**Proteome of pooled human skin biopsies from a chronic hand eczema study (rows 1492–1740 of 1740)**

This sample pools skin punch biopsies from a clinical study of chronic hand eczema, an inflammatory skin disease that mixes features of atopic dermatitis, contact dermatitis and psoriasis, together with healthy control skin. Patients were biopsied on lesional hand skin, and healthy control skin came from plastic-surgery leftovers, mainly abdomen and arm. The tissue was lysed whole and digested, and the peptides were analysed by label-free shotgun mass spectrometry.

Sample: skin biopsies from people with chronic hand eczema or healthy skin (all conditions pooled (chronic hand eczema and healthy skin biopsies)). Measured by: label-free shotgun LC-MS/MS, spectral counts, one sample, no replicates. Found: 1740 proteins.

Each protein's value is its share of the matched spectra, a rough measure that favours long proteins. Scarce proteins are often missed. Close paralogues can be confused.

VPS25: 0.011%; NTPCR: 0.011%; PAXX: 0.011%; HTATIP2: 0.011%; BDH2: 0.011%; TM9SF2: 0.011%; CERS3: 0.011%; DCUN1D1: 0.011%; PLXDC2: 0.011%; BNIPL: 0.011%; NUP54: 0.011%; EFL1: 0.011%; ZC3HAV1: 0.011%; PHF5A: 0.011%; COPS6: 0.011%; TMTC3: 0.011%; OLFML1: 0.011%; EFHD2: 0.011%; LARP1: 0.011%; MEAK7: 0.011%; ERAP2: 0.011%; RRP12: 0.011%; PITRM1: 0.011%; ATP6V1F: 0.011%; TIGAR: 0.011%; DCXR: 0.011%; MTDH: 0.011%; FERMT3: 0.011%.
DDX42: 0.011%; MAGOHB: 0.011%; EXOC4: 0.011%; NCLN: 0.011%; STAM: 0.011%; NCSTN: 0.011%; PSPC1: 0.011%; ZC3H15: 0.011%; PIP4K2C: 0.011%; SUMF2: 0.011%; EMC1: 0.011%; ARFGAP2: 0.011%; CPSF7: 0.011%; MINK1: 0.011%; FTSJ3: 0.011%; CCAR1: 0.011%; EXOSC4: 0.011%; CLDN1: 0.011%; NANS: 0.011%; PAFAH1B2: 0.011%; NIPSNAP2: 0.011%; RTN3: 0.011%; LYPLA2: 0.011%; NDUFA9: 0.011%; TXNDC12: 0.011%; CD1A: 0.011%; ASNS: 0.011%; NFIC: 0.011%.
M6PR: 0.011%; PRCP: 0.011%; SSR1: 0.011%; SUCLG1: 0.011%; IST1: 0.011%; FMOD: 0.011%; AP3B1: 0.011%; CUL2: 0.011%; ARL6IP1: 0.011%; PTGES3: 0.011%; FAM98A: 0.011%; ISOC2: 0.011%; PERP: 0.011%; BAG1: 0.011%; INPP5K: 0.011%; ADI1: 0.011%; AP1M1: 0.011%; PHPT1: 0.011%; NDUFA13: 0.011%; DHCR7: 0.011%; MGST3: 0.011%; ANP32B: 0.011%; SH3GLB2: 0.011%; FBXO2: 0.011%; HEBP1: 0.011%; RBM12: 0.011%; GAR1: 0.011%; BCLAF1: 0.011%.
ACTR10: 0.011%; FAM120A: 0.011%; IL37: 0.011%; MAT2B: 0.011%; KLK11: 0.011%; ABCF2: 0.011%; SHPK: 0.011%; EIF2B4: 0.011%; DCTN4: 0.011%; SNX12: 0.011%; NAP1L1: 0.011%; NDRG2: 0.011%; AP3M1: 0.011%; SUGT1: 0.011%; REXO2: 0.011%; FBXO7: 0.011%; SRPRB: 0.011%; SNX9: 0.011%; HEBP2: 0.011%; TUBA1A: 0.011%; RPS6KA3: 0.011%; H2AC21: 0.011%; IGHV3-30-5: 0.011%; HMGB2: 0.011%; CYP51A1: 0.011%; FNTA: 0.011%; SF1: 0.011%; SUN1: 0.011%.
NDUFB10: 0.011%; AIFM1: 0.011%; ACSL3: 0.011%; TACC2: 0.011%; ENDOD1: 0.011%; PRPF6: 0.011%; FLOT1: 0.011%; SPTLC2: 0.011%; PMPCB: 0.011%; SH3BGRL: 0.011%; NDUFS7: 0.011%; CALU: 0.011%; STRN: 0.011%; BUB3: 0.011%; SOD1: 0.011%; CFD: 0.011%; C9: 0.011%; FTL: 0.011%; OAT: 0.011%; ISG15: 0.011%; GPX1: 0.011%; SRPRA: 0.011%; ACAA1: 0.011%; PRKAR1A: 0.011%; ACADM: 0.011%; ANXA3: 0.011%; LAMP2: 0.011%; SNRPB: 0.011%.
COX6B1: 0.011%; FABP4: 0.011%; RPA2: 0.011%; TIMM44: 0.011%; ACOX3: 0.011%; PTPN1: 0.011%; HLA-A: 0.011%; CA3: 0.011%; DYNC1LI2: 0.011%; YBX1: 0.011%; GNAS: 0.011%; KRT18: 0.011%; TNPO2: 0.011%; PFKFB3: 0.011%; PGRMC2: 0.011%; ARF4: 0.011%; P0DOX2 (Immunoglobulin alpha-2 heavy chain): 0.011%; PABPC4: 0.011%; HPR: 0.011%; TUBB3: 0.011%; KRT75: 0.011%; SERPINB9: 0.011%; SRSF3: 0.011%; ATL2: 0.011%; NLN: 0.011%; XRN2: 0.011%; KIF13B: 0.011%; SEPTIN11: 0.011%.
VDAC3: 0.011%; UBA6: 0.011%; TCAF2: 0.011%; AGPS: 0.011%; PSMD9: 0.011%; PGRMC1: 0.011%; MAN2B1: 0.011%; GIPC1: 0.011%; HGS: 0.011%; DEGS1: 0.011%; UBTF: 0.011%; POLR2C: 0.011%; SKIC2: 0.011%; SEC11A: 0.011%; RPL18: 0.011%; PTPN11: 0.011%; RPL36A: 0.011%; RAE1: 0.011%; PSPH: 0.011%; CSNK2B: 0.011%; SKP1: 0.011%; EEFSEC: 0.011%; RPL38: 0.011%; SNRPD3: 0.011%; COPZ1: 0.011%; HSPE1: 0.011%; SPCS3: 0.011%; CD81: 0.011%.
SSRP1: 0.011%; NUP160: 0.011%; PAK2: 0.011%; PICALM: 0.011%; EXOSC2: 0.011%; PTK6: 0.011%; IDI1: 0.011%; CIRBP: 0.011%; CAMK1: 0.011%; MLEC: 0.011%; PRPSAP1: 0.011%; PDCD11: 0.011%; PCOLCE: 0.011%; EBP: 0.011%; PON2: 0.011%; PTPA: 0.011%; DHCR24: 0.011%; MTPN: 0.011%; METAP1: 0.011%; FBL: 0.011%; POLR2B: 0.011%; FDFT1: 0.011%; MAP2K2: 0.011%; ADD1: 0.011%; SHMT1: 0.011%; MCM4: 0.011%; DNAJA1: 0.011%; SRI: 0.011%.
RAP1GDS1: 0.011%; SERPINA4: 0.011%; PTPN6: 0.011%; PSMB6: 0.011%; DTYMK: 0.011%; CPT2: 0.011%; GPX3: 0.011%; ADH7: 0.011%; CSK: 0.011%; EPS15: 0.011%; MCAM: 0.011%; RANBP1: 0.011%; BAG6: 0.011%; UTRN: 0.011%; STT3A: 0.011%; LIMS1: 0.011%; NASP: 0.011%; PCYT1A: 0.011%; EIF2B2: 0.011%; MRE11: 0.011%; EMD: 0.011%; PPT1: 0.011%; FXR1: 0.011%; NDUFA8: 0.011%; SNX5: 0.011%.